# Rnf43 (E3 ubiquitin-protein ligase RNF43), Mus musculus

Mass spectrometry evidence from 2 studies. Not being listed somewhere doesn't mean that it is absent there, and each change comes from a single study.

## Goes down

  4 weeks vs 1 week of age [brain of C57BL/6J mice]: 2.3-fold (n=9)
  day 3 vs day 0 of reprogramming, wild-type [mouse embryonic fibroblasts and early iPSC colonies during reprogramming with Yamanaka factors]: 2.3-fold (n=3)
  day 3 vs day 0 of reprogramming, CYLD-deficient [mouse embryonic fibroblasts and early iPSC colonies during reprogramming with Yamanaka factors]: 2-fold (n=3)